# Glycine max LOC100305503 Uncharacterized protein [C6SVD0]

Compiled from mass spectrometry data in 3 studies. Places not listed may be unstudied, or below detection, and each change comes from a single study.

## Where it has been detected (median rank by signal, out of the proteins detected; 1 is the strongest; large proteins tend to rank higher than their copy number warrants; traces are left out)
* leaf (Glycine max with Tetranychus urticae) [rank 400 of 840 (1 study)]
* radicle [rank 890 of 3100 (1 study)]
* root [rank 1400 of 5500 (1 study)]

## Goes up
* leaves of soybean plants (Glycine max); Tetranychus urticae infestation (21 days) vs not infested: 1.6x (n=3)